**Putative carboxypeptidase YocD (yocD), Bacillus subtilis**

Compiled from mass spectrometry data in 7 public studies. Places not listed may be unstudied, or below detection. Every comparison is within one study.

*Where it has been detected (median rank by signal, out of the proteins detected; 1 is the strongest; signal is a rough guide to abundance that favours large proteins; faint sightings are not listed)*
- pellicle biofilm: rank 940 of 2500 (1 study)
- spores and germinating cells: rank 970 of 1500 (1 study)
- cultured cells: rank 1100 of 1700 (5 studies, 680 to 1400)

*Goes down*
- 3% ethanol (60 min) vs untreated [Bacillus subtilis PY79 wild-type cells]: quantified only in WT untreated (n=3)
- 3% ethanol (60 min) vs untreated, in stressosome deletion strain [Bacillus subtilis PY79 cells with clean deletion of rsbRA-rsbS and all other stressosome components]: quantified only in Deletion untreated (n=3)
- 3% ethanol (60 min) vs untreated, in rsbRA/rsbS stop-codon strain [Bacillus subtilis PY79 cells with stop codons in rsbRA and rsbS and deletion of other stressosome components]: quantified only in Stop untreated (n=3)
- ymcA deletion vs wild type, late exponential phase [Bacillus subtilis 168 cells grown in LB]: 1.5x (n=4)